## YUP8H12.12 At1g05270, Arabidopsis thaliana [Q8GXY6]

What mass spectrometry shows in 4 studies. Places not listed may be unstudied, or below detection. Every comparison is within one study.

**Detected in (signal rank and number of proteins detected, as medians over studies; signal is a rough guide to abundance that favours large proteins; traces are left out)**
* mature pollen — #670 of 3700 (1 study)
* whole plant — #2800 of 10000 (1 study)
* seed — #2800 of 7800 (1 study)
* seedling — #3700 of 6800 (1 study)